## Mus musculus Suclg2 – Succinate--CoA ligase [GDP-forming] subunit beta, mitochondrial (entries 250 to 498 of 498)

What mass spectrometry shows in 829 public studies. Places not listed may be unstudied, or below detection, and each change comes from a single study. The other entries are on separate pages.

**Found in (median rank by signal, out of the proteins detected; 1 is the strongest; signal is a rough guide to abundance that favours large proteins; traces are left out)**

- dorsal root ganglion; no. 2000 of 7900 (3 studies, 860 to 2800)
- pelvis; no. 1800 of 6100 (1 study)
- dorsal root ganglion macrophages; no. 1000 of 1900 (1 study)
- C2C12 cells; no. 1800 of 6100 (2 studies)
- bone marrow; no. 1600 of 4400 (4 studies, 1100 to 2600)
- corpus callosum; no. 1700 of 5100 (2 studies, 1400 to 1900)
- GT1-7 cells; no. 1400 of 3700 (1 study)
- bone marrow monocytes; no. 1500 of 4100 (1 study)
- forearm bone; no. 1900 of 6400 (1 study)
- CLU177 cells; no. 1500 of 4100 (1 study)
- striatum; no. 1800 of 5700 (7 studies, 110 to 2700)
- bone marrow inflammatory monocytes; no. 1900 of 6700 (1 study)
- brain; no. 1600 of 4400 (44 studies, middle half 1200 to 1800)
- mixed forebrain culture; no. 1400 of 3300 (1 study)
- calvaria; no. 1600 of 4600 (1 study)
- prefrontal cortex; no. 1800 of 5600 (4 studies, 1400 to 2100)
- forepaw; no. 1400 of 3500 (1 study)
- liver endothelial cells; no. 1600 of 4100 (1 study)
- cortex; no. 1600 of 4200 (3 studies, 1100 to 1700)
- skin; no. 1300 of 2700 (3 studies, 990 to 2300)
- sciatic nerve; no. 2000 of 6400 (5 studies, 1800 to 2800)
- MutuDC cells; no. 2000 of 6400 (1 study)
- hippocampus; no. 1700 of 4500 (35 studies, middle half 1200 to 2000)
- Hoxb8-derived neutrophils; no. 1600 of 3900 (1 study)
- cortical thymic epithelial cells; no. 1400 of 2900 (1 study)
- cochlea; no. 1000 of 1500 (1 study)
- C2C12 myoblasts; no. 1100 of 1700 (1 study)
- lung tumor-derived cells; no. 1100 of 1800 (1 study)
- cardiac endothelial cells; no. 1200 of 2100 (1 study)
- RIL-175 cells; no. 1100 of 1900 (1 study)
- γδT17 cells; no. 2100 of 6100 (1 study)
- inhibitory forebrain neurons; no. 1600 of 3800 (1 study)
- superior mesenteric artery; no. 1300 of 2400 (1 study)
- Pfa1 embryonic fibroblasts; no. 1200 of 1900 (1 study)
- embryonic cerebral cortex; no. 2200 of 6200 (2 studies, 1900 to 2400)
- brainstem; no. 1600 of 3300 (1 study)
- cortico-hippocampal neurons; no. 1800 of 3800 (1 study)
- bone marrow-derived macrophages (Mus musculus with Mycobacterium avium); no. 1300 of 2100 (1 study)
- nucleus accumbens; no. 2200 of 5400 (1 study)
- pericytes; no. 2100 of 5000 (1 study)
- lineage-negative bone marrow cells; no. 1900 of 4000 (1 study)
- neocortex; no. 2200 of 5100 (1 study)
- MEF cells; no. 2200 of 5100 (1 study)
- oocytes; no. 2100 of 4700 (2 studies, 1800 to 2400)
- bone marrow-derived dendritic cells; no. 1600 of 2900 (2 studies, 1000 to 2200)
- spinal cord macrophages; no. 2800 of 8400 (1 study)
- granulosa cells; no. 1700 of 3200 (1 study)
- cortical neurons; no. 2400 of 5500 (7 studies, 1500 to 5600)
- induced regulatory T cells; no. 2000 of 3800 (1 study)
- blood myeloid cells; no. 2700 of 6000 (1 study)
- neural retina; no. 2500 of 5300 (1 study)
- nucleus pulposus; no. 2300 of 4300 (1 study)
- bone marrow neutrophils; no. 2200 of 4100 (2 studies, 1900 to 2600)
- mast cells; no. 3000 of 6600 (1 study)
- hippocampal CA pyramidal cell layer; no. 2300 of 3800 (1 study)
- primary neurons; no. 4200 of 9200 (1 study)
- morula; no. 2900 of 4300 (2 studies, 2200 to 3700)
- mini-oocytes; no. 3600 of 6000 (1 study)
- retina; no. 3600 of 5900 (4 studies, 2800 to 4300)
- cortical neurons (Mus musculus with West Nile virus); no. 3300 of 4800 (1 study)
- spermatocytes; no. 4300 of 7000 (1 study)
- round spermatids; no. 4100 of 6100 (2 studies, 3500 to 4700)
- mammary xenograft tumor (Homo sapiens with Mus musculus); no. 4800 of 8100 (1 study)

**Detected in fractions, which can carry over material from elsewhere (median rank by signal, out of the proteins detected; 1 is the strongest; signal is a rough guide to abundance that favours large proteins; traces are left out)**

- kidney, mitochondria; no. 48 of 1100 (2 studies, 36 to 61)
- liver, cytoplasm; no. 130 of 6600 (1 study)
- kidney tubular epithelial cells, mitochondria; no. 77 of 1400 (1 study)
- liver, mitochondria; no. 85 of 1600 (9 studies, middle half 49 to 150)
- liver, extracellular matrix; no. 160 of 2800 (1 study)
- primary hepatocytes, insoluble fraction; no. 140 of 2200 (1 study)
- kidney, extracted fraction; no. 150 of 2300 (1 study)
- brown adipose tissue, mitochondria; no. 110 of 1100 (7 studies, 79 to 190)
- gastrocnemius muscle, soluble fraction; no. 250 of 4300 (1 study)
- bone marrow, membranes; no. 350 of 8500 (1 study)
- mesothelial cells, membranes; no. 310 of 6000 (1 study)
- liver, membranes; no. 260 of 3500 (1 study)
- intestinal organoids, mitochondria; no. 240 of 2700 (1 study)
- skeletal muscle, mitochondria; no. 150 of 1000 (1 study)
- kidney, nuclear extract; no. 430 of 7200 (1 study)
- brown adipocytes, mitochondria; no. 310 of 3200 (1 study)
- heart, decellularized extracellular matrix; no. 290 of 2600 (1 study)
- liver, nuclear extract; no. 490 of 6500 (1 study)
- heart, mitochondria; no. 190 of 990 (12 studies, middle half 170 to 220)
- liver, extracellular vesicles; no. 240 of 1400 (1 study)
- heart left ventricle, soluble fraction; no. 400 of 3800 (1 study)
- small intestinal epithelial cells, membranes; no. 530 of 6400 (1 study)
- skeletal muscle, cytosol; no. 260 of 1500 (1 study)
- splenic dendritic cells, intracellular compartment; no. 290 of 1500 (1 study)
- brain, mitochondria; no. 430 of 2700 (2 studies, 370 to 490)
- brain microvessels, microvascular fragments; no. 810 of 9100 (1 study)
- pancreas, soluble fraction; no. 540 of 4000 (1 study)
- cerebral cortex, synaptoneurosomes; no. 840 of 8600 (1 study)
- brain endothelial cells, extracellular vesicles; no. 640 of 4900 (1 study)
- heart, membranes; no. 570 of 3800 (2 studies, 420 to 720)
- primary hepatocytes, culture medium; no. 500 of 2900 (1 study)
- lung, soluble fraction; no. 450 of 1900 (1 study)
- hepatic stellate cells, membranes; no. 660 of 3900 (1 study)
- Engelbreth-Holm-Swarm sarcoma, extracellular matrix; no. 480 of 1600 (1 study)
- kidney, integral membranes; no. 500 of 1700 (1 study)
- iKras PDAC cells, OOPS organic phase; no. 680 of 2800 (1 study)
- embryonic stem cells, cytosol; no. 750 of 3300 (1 study)
- embryonic fibroblasts, membranes; no. 800 of 3700 (1 study)
- liver, post-nuclear supernatant; no. 840 of 3800 (1 study)
- stem cells, chromatin; no. 950 of 4300 (1 study)
- liver, nucleus; no. 800 of 2800 (1 study)
- hippocampus, synaptosomes; no. 1200 of 5300 (2 studies, 440 to 1900)
- embryonic stem cells, nucleus; no. 1200 of 4200 (1 study)
- MH-S cells, extracellular vesicles; no. 1300 of 4300 (1 study)
- cerebral cortex, synaptosomes; no. 1800 of 8100 (1 study)
- C2C12 cells, cytoplasm; no. 1700 of 6900 (1 study)
- lung, nuclear extract; no. 2200 of 7400 (1 study)
- striatum, synaptosomes; no. 2300 of 7800 (1 study)

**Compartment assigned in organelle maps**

- mitochondrion; cortical neurons, liver, E14TG2a cells, RAW264.7 cells

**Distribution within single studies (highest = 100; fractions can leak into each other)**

- kidney mitochondria 100, liver mitochondria 86, brown adipose tissue mitochondria 39, heart mitochondria 16
- right ventricle 100, left ventricle 86, right atrium 54, left atrium 46
- kidney 100, liver 84, heart 46, lung 44, down to spleen 28
- kidney 100, liver 65, brain 14
- kidney 100, lung 11, spleen 3, thymus 1
- blastocyst 100, morula 49, 8-cell embryo 27, late 1-cell embryo 25, down to MII oocytes 19
- kidney 100, liver 74, brain 13
- kidney 100, liver 61, heart 55, stomach 30, down to spleen 3
- dorsal spinal cord 100, paw skin 93, sciatic nerve 56, dorsal root ganglion 29
- fractions of 4T1 cells: blebbisomes 100, motile vesicles 31, 2800 g pellet 18, large extracellular vesicles 11, down to small extracellular vesicles 1

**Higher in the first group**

- secreted proteins in concentrated culture supernatant of mouse 9091 pancreatic cancer cells | trametinib plus nintedanib (7 days) vs untreated | 4.2-fold (n=3)
- splenic CD23+ B cells from mice, purified and stimulated in vitro | TLR9 ligand added vs none, in wild-type B cells stimulated with anti-IgM and anti-CD40 | 1.5-fold (n=4)
- splenic CD23+ B cells from mice, purified and stimulated in vitro | TLR9 ligand added vs none, in Rock1 knockout B cells stimulated with anti-IgM and anti-CD40 | 1.7-fold (n=4)
- blastocysts from C57BL/6J female x PWK/PhJ male mice, cultured in vitro from 8-cell embryos vs full-grown oocytes of C57BL/6J female mice | blastocyst vs full-grown oocyte | quantified only in Blastocyst (n=2)
- brain of C57BL/6J mice | 4 weeks vs 1 week of age | 1.8-fold (n=9)
- corpus callosum of mice | lysolecithin lesion at 14 dpi vs no injection | 1.6-fold (n=5)
- cultured mouse cells with wild-type ZNG1 | Beng50 vs untreated, wild-type cells | 1.5-fold (n=4)
- mouse embryonic fibroblasts and early iPSC colonies during reprogramming with Yamanaka factors | CYLD-deficient vs wild-type, day 3 of reprogramming | 1.7-fold (n=3)
- mouse embryonic fibroblasts and early iPSC colonies during reprogramming with Yamanaka factors | CYLD-deficient vs wild-type, day 4 of reprogramming | 1.7-fold (n=3)
- mouse embryonic fibroblasts and early iPSC colonies during reprogramming with Yamanaka factors | day 3 vs day 0 of reprogramming, wild-type | 1.9-fold (n=3)
- immortalized mouse embryonic fibroblasts | Clpp knockout vs control, both with non-targeting siRNA | 1.5-fold (n=3)
- immortalized mouse embryonic fibroblasts | Lonp1 siRNA knockdown (48 h) vs non-targeting siRNA | 1.8-fold (n=3)
- immortalized mouse embryonic fibroblasts | Clpp knockout plus Lonp1 knockdown vs control | 2.9-fold (n=3)
- immortalized mouse embryonic fibroblasts | Lonp1 siRNA knockdown vs non-targeting siRNA, both in Clpp knockout cells | 1.9-fold (n=3)
- mouse CCE embryonic stem cells | wild-type LSD1 rescue vs Lsd1 knockout | 1.5-fold (n=4)
- ultrapure mitochondria isolated from hearts of 11-week-old mice | Ssbp1 knockout vs control | 1.9-fold (n=5)
- ultrapure mitochondria isolated from hearts of 17-week-old mice | Ssbp1 knockout vs control | 2-fold (n=5)
- Percoll-purified mitochondria from hearts of mice | Polrmt knockout vs control | 1.9-fold (n=9)
- Percoll-purified mitochondria from hearts of mice | Tfam knockout vs control | 1.7-fold (n=2)
- Percoll-purified mitochondria from hearts of mice | Mterf4 knockout vs control | 1.7-fold (n=4)
- Percoll-purified mitochondria from hearts of mice | Twnk knockout vs control | 1.6-fold (n=3)
- heart tissue of adult mice (db/m or db/db, C57BLKS/J background) | db/db diabetes vs lean db/m, both treated with AAV9-GFP | 1.8-fold (n=4)
- kidney of C57BL/6J mice | 4 weeks vs 1 week of age | 3.4-fold (n=10)
- liver tissue of adult male C57BL/6N mice on a chow diet | IMT vs vehicle, both on a chow diet | 1.6-fold (n=3)
- liver tissue of adult male C57BL/6N mice on a high-fat diet | IMT vs vehicle, both on a high-fat diet | 1.6-fold (n=3)
- allograft tumors of mouse melanoma cells grown in C57BL/6 mice | Ndufs4 knockout vs non-targeting control | 1.4-fold (n=4)
- mouse oocytes and preimplantation embryos | morula vs 8-cell embryo | 1.8-fold (n=3)
- primary hepatocytes isolated from liver of adult male C57BL/6NTac mice and 2D-cultured vs liver of adult male C57BL/6NTac mice | 24 h 2D culture of primary hepatocytes vs whole liver | 1.8-fold (n=8)
- sorted male germ cells from mouse testis | round spermatids vs late diplotene spermatocytes | 5.1-fold (n=3)
- skeletal muscle of C57BL/6N mice | CAG-TFAM overexpression vs control | 3.7-fold (n=4)
- sorted male germ cells from mouse testis | zygotene vs leptotene spermatocytes | 1.7-fold (n=3)
- subcutaneous white adipose tissue of male C57BL/6J mice | cold (5 °C) vs thermoneutral (30 °C), 3 weeks | 2.4-fold (n=5)
- in vitro polarised CD4+ T cells from spleen and lymph nodes of mice | pathogenic Th2 (TSLP + anti-GITR) vs classical Th2 polarisation, in HDAC1 knockout cells | 1.3-fold (n=4)

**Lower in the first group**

- aorta of Ldlr-deficient mice | high-fat diet vs regular chow diet, 6 months | 1.7-fold (n=4)
- primary B cells from mouse lymph nodes | activated vs naive | 1.6-fold (n=3)
- B cells purified from lymph nodes of adult C57BL/6 mice | anti-CD40 + IL-4 (40 h) vs naive | 1.8-fold (n=3)
- B cells purified from lymph nodes of adult C57BL/6 mice | anti-IgM (40 h) vs naive | 2.1-fold (n=3)
- B cells purified from lymph nodes of adult C57BL/6 mice | anti-IgM + anti-CD40 (40 h) vs naive | 2-fold (n=3)
- B cells purified from lymph nodes of adult C57BL/6 mice | anti-IgM + anti-CD40 + IL-4 (40 h) vs naive | 2.5-fold (n=3)
- B cells purified from lymph nodes of adult C57BL/6 mice | anti-IgM + IL-4 (40 h) vs naive | 2.9-fold (n=3)
- membrane fraction of bone marrow cells from INR leukemic mice co-cultured with bone marrow endothelial cells | Compound 27 Elovl1 inhibitor (7 days) vs vehicle | 3.7-fold (n=3)
- crude mitochondrial fraction from brown adipose tissue of adult mice | cold (6 °C) for 3 days vs thermoneutrality (30 °C) | 1.7-fold (n=3)
- crude mitochondrial fraction from brown adipose tissue of adult mice | cold (6 °C) for 7 days vs thermoneutrality (30 °C) | 1.6-fold (n=3)
- naive CD4 T cells sorted from lymph nodes of mice | Cct8 knockout vs wild type, resting | 5.7-fold (n=3)
- activated CD8+ T cells from mice | MLN4924 vs untreated wild type | 2.1-fold (n=4)
- CD8+ T cells from wild-type mice | CD3/CD28 stimulation for 48 h vs not stimulated, Foxk1 knockout | 2.4-fold (n=4)
- EpCAM+ colonic epithelial cells sorted from distal colon of C57BL/6 mice | wild-type C. rodentium-attached cells (6 dpi) vs uninfected | 1.7-fold (n=3)
- EpCAM+ colonic epithelial cells sorted from distal colon of C57BL/6 mice | CRM12 C. rodentium-attached cells (6 dpi) vs uninfected | 1.5-fold (n=3)
- mouse embryonic fibroblasts | CLPP siRNA vs control, both treated with 1.5 mM IMT for 48 h | 1.5-fold (n=4)
- mouse E14Tg2a embryonic stem cells | serum/LIF steady state vs 2iL ground state | 2.2-fold (n=3)
- mouse CCE embryonic stem cells | Lsd1 knockout vs wild type | 1.5-fold (n=4)
- epididymal visceral white adipose tissue of mice | 8 weeks high-fat diet vs 8 weeks regular chow | 2-fold (n=5)
- epididymal visceral white adipose tissue of mice | 4 weeks high-fat diet then 4 weeks chow vs 8 weeks regular chow | 2-fold (n=5)
- mouse embryonic stem cell-derived gastruloids | 48 h vs 0 h | 1.6-fold (n=3)
- mouse embryonic stem cell-derived gastruloids | 72 h vs 0 h | 1.8-fold (n=3)
- mouse embryonic stem cell-derived gastruloids | 96 h vs 0 h | 1.5-fold (n=3)
- immortalized bone-marrow-derived macrophages from mice | Pam3CSK4 (100 ng/mL, 6 h) vs untreated | 2.2-fold (n=3)
- immortalized bone-marrow-derived macrophages from mice | extracellular Kdo2-lipid A (1 ng/mL, 24 h) vs untreated | 2.1-fold (n=3)
- immortalized bone-marrow-derived macrophages from mice | Pam3CSK4 priming then transfected Kdo2-lipid A vs untreated | 2.2-fold (n=3)
- immortalized bone-marrow-derived macrophages from mice | Pam3CSK4 priming then transfected lipid IVa vs untreated | 7.1-fold (n=3)
- immortalized mouse macrophages (wild type) | LPS (24 h) vs untreated | 1.6-fold (n=3)
- immortalized mouse macrophages with CRISPR MARCKS knockout | LPS (24 h) vs untreated, in MARCKS knockout cells | 1.6-fold (n=3)
- inguinal white adipose tissue of adult male C57BL/6J mice | high-fat diet-induced obesity vs chow-fed control | 1.6-fold (n=5)
- intestinal epithelial cells isolated from the colon of mice | wild-type Citrobacter rodentium infection vs uninfected | 1.4-fold (n=2)
- kidney of adult mice | unilateral ureteral obstruction vs sham operation | 4.9-fold (n=5)
- kidney of mice with hepatocyte-specific Uox deletion and control mice | liver-specific Uox knockout vs control | 1.5-fold (n=6)
- whole lenses of postnatal day 1 C57BL/6J mice vs whole lenses of embryonic day 15.5 C57BL/6J mice | postnatal day 1 vs embryonic day 15.5, wild type | 1.3-fold (n=3)
- whole lenses of postnatal day 30 C57BL/6J mice vs whole lenses of postnatal day 1 C57BL/6J mice | postnatal day 30 vs postnatal day 1, wild type | 1.4-fold (n=3)
- decellularized and ECM-enriched liver of C57BL/6 mice | MC38 liver metastases vs intact liver | 2.1-fold (n=4)
- liver of 1-year-old mice | Fbxl4 knockout vs wild type | 1.7-fold (n=3)
- liver of LAP-tTA/tetO-MYC mice | MYC-driven hepatocellular carcinoma (MYC on) vs normal liver (MYC off) | 5.1-fold (n=9)
- lung of adult C57BL/6J mice | bleomycin (21 days) vs PBS, in wild type | 1.3-fold (n=3)
- mouse macrophages in culture | Neisseria OMVs (50 µg/mL, 24 h) vs PBS | 1.5-fold (n=3)
- cultured primary mouse mast cells | IgE and IL-4 vs untreated | 1.7-fold (n=4)
- cultured primary mouse mast cells | IgE, IL-4 and IL-33 vs untreated | 1.8-fold (n=4)
- naive CD4+ T cells purified from spleens of mice | 24 h activation with anti-CD3/CD28 vs resting, young mice | 1.6-fold (n=3)
- mouse NIH-3T3 fibroblasts | valinomycin vs vehicle | 3.4-fold (n=3)
- oocytes isolated from mouse ovaries | postnatal day 5 vs day 2 | 10-fold (n=6)
- primary myoblasts isolated from mouse gastrocnemius muscle and expanded in culture | ERK inhibitor (24 h) vs DMSO | 1.6-fold (n=3)
- microvesicles isolated from culture medium of mouse RAW 264.7 macrophages | Mycobacterium abscessus infection vs uninfected | 1.6-fold (n=3)
- right ventricle of mice | Pkp2 conditional knockout vs control | 1.5-fold (n=5)
- flow-sorted splenic CD4+ T cells from Plasmodium chabaudi-infected mice at day 6 of infection | activated (CD11a-positive) vs control (CD11a-negative) CD4+ T cells, in wild-type mice | 2-fold (n=3)
- flow-sorted splenic CD4+ T cells from Plasmodium chabaudi-infected mice at day 6 of infection | activated (CD11a-positive) vs control (CD11a-negative) CD4+ T cells, in P2rx7 knockout mice | 2.8-fold (n=3)
- subcutaneous white adipose tissue of adult male C57BL/6 mice | high-fat diet vs control diet | 2.1-fold (n=6)
- in vitro polarised CD4+ T cells from spleen and lymph nodes of mice | HDAC1 knockout vs wild type, under classical Th2 polarisation | 1.3-fold (n=4)
- visceral white adipose tissue of adult male C57BL/6 mice | high-fat diet vs control diet | 2.1-fold (n=6)

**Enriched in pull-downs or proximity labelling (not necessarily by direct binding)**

- APEX2 proximity-labelling streptavidin pull-downs from mouse C2C12 myoblasts | Twinkle-K320E-APEX2 vs empty vector | quantified only in K320E-APEX2 (n=3)
- streptavidin pull-downs of biotin-tetrazine clicked proteins from mouse DC2.4 dendritic cells | 10 µM sterculic acid vs vehicle, no LPS | 2.9-fold (n=3)
- streptavidin pull-downs of biotin-tetrazine clicked proteins from mouse DC2.4 dendritic cells | 10 µM sterculic acid vs vehicle, both after 100 ng/mL LPS for 24 h | 2.4-fold (n=3)
- anti-FLAG pull-downs from Atg7 knockout mouse embryonic fibroblasts | ATG7(2) pull-down vs empty vector pull-down | 2.1-fold (n=3)
- streptavidin pull-downs from biotin-labelled mouse IMCD3 cells | cilia-targeted BioID2 vs BioID2 alone, both wild type | 2.1-fold (n=6, technical repeats)
- streptavidin pull-downs of mitochondrial proximity-labeled proteins from dissociated kidney cells of healthy C57BL/6 mice | photocatalyst CAT-S labeling vs no-catalyst control | 4.7-fold (n=3)
- anti-CHD1 pull-downs of crosslinked chromatin from mouse prostate adenocarcinoma epithelial cells vs anti-IgG pull-downs of crosslinked chromatin from mouse prostate adenocarcinoma epithelial cells | CHD1 antibody pull-down vs IgG control pull-down | 4.8-fold (n=2)
- antibody-guided proximity-labeling pull-downs from mouse RAW264.7 macrophage cells | SSBP1 antibody vs PABPC1 antibody | 3.6-fold (n=3)
- streptavidin pull-downs of biotinylated proteins from mouse RAW264.7 macrophage cells expressing TurboID | TurboID-TTP pull-down vs TurboID alone, both after LPS for 4 h | 2.1-fold (n=3)
- streptavidin pull-downs of biotinylated proteins from mouse RAW264.7 macrophage cells expressing TurboID | TurboID-TTP pull-down vs TurboID alone, both after epoxomicin for 4 h | 3-fold (n=3)

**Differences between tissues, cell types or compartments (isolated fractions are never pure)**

- extracellular vesicles from mouse 4T1 breast cancer cells | MoVes vs small EVs | 43-fold higher (n=3)
- extracellular vesicles from mouse 4T1 breast cancer cells | MoVes vs large EVs | 2.5-fold higher (n=3)
- Mus musculus | abscess interface vs cortex, 10 days post infection | 16-fold lower (n=2)
- Mus musculus | brain capillary fraction vs whole brain lysate | 3.9-fold higher (n=4)
- Mus musculus | isolated brain endothelial cells vs full brain tissue | 3.1-fold higher (n=4)
- Mus musculus synaptic membranes | cerebellum vs hippocampus, males | 2.3-fold higher (n=4)
- Mus musculus | tuft cells vs secretory progenitors and deep crypt secretory cells | 1.6-fold lower (n=3)
- Mus musculus | GFP-positive interneurons vs GFP-negative cells, both from sham mice | 2.8-fold lower (n=6)
- Mus musculus | GFP-positive interneurons vs GFP-negative cells, both sham | 1.8-fold lower (n=6)
- Mus musculus | dorsal spinal cord vs dorsal root ganglia | 3.4-fold higher (n=6)
- Mus musculus mitochondria | heart vs brown adipose tissue | 2.2-fold lower (n=5)
- Mus musculus mitochondria | heart vs skeletal muscle mitochondria, fed | 1.6-fold higher (n=5)
- Mus musculus | kidney vs brain | 7-fold higher (n=2)
- Mus musculus | kidney vs brain | 7.9-fold higher (n=2)
- Mus musculus nuclear extract | kidney vs liver, ZT7 | 2.4-fold higher (n=3)
- Mus musculus | abscess vs cortex, 4 days post infection | 2.5-fold lower (n=3)
- Mus musculus | abscess vs cortex, 10 days post infection | 16-fold lower (n=2)
- heart tissue of mice | left atrium vs left ventricle | 1.8-fold lower (n=3)
- Mus musculus mitochondria | liver vs heart | 5-fold higher (n=5)
- hepatocytes sorted by CD73 and E-cadherin from mouse liver | lobule layer 8 vs lobule layer 1 | 1.7-fold higher (n=5)
- Mus musculus | liver vs brain | 4.6-fold higher (n=2)
- Mus musculus | liver vs brain | 5.8-fold higher (n=2)
- Mus musculus | lung vs kidney | 10-fold lower (n=3)
- Mus musculus nuclear extract | lung vs liver, ZT7 | 2.6-fold lower (n=3)
- Mus musculus nuclear extract | lung vs liver, ZT10 | 11-fold lower (n=3)
- Mus musculus | podocytes vs endothelial cells | 2-fold higher (n=5)
- heart tissue of mice | right atrium vs right ventricle | 1.8-fold lower (n=3)
- Mus musculus | epithelial cell-enriched fraction vs whole jejunum tissue | 2.1-fold higher (n=9)
- Mus musculus T-cell blasts | TIS vs parental cell lysate | 2.6-fold lower (n=3)
- Mus musculus T-cell blasts | exosomes vs parental cell lysate | 3.4-fold lower (n=3)
- Mus musculus | thymus vs spleen | 2.4-fold lower (n=3)